# UBE3C – HECT-type E3 ubiquitin transferase, Sus scrofa

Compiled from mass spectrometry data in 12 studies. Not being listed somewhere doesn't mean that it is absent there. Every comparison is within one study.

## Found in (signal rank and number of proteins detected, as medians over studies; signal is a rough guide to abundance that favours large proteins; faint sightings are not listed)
  heart left ventricle: no. 1200 of 3500 (1 study)
  caudate nucleus: no. 1600 of 5100 (1 study)
  cerebral cortex: no. 1800 of 4600 (1 study)
  granulosa cells: no. 1700 of 3100 (1 study)
  anterior pituitary cells: no. 2600 of 6400 (1 study)
  pancreatic ductal organoids: no. 3000 of 8300 (1 study)
  lung: no. 2600 of 6100 (1 study)
  pancreas: no. 3000 of 6500 (2 studies, 2800 to 3200)
  duodenum: no. 2400 of 3500 (1 study)
  endometrium: no. 3100 of 5100 (1 study)
  liver: no. 3600 of 5600 (1 study)

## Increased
  6 months vs 0 months old, small-body Lijiang pigs — longissimus dorsi muscle of small-body Lijiang pigs — 1.7x (n=3)